Danio rerio sult1st6 – Sulfotransferase

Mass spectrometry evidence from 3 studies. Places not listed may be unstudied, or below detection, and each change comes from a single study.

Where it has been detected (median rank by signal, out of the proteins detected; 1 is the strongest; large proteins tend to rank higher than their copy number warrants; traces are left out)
• liver — #410 of 5200 (1 study)
• gastrointestinal tract — #1100 of 1700 (1 study)
• atrium — #2600 of 5300 (1 study)
• ventricle — #2700 of 5000 (1 study)